# Sus scrofa XP_003126304.1 (SAP domain-containing ribonucleoprotein)

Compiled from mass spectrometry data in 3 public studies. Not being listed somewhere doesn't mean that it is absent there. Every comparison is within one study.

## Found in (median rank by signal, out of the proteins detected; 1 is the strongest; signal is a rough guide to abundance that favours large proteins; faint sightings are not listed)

- muscle satellite cells: no. 800 of 2700 (1 study)
- heart: no. 950 of 1700 (1 study)
- skeletal muscle (thigh): no. 1100 of 1700 (1 study)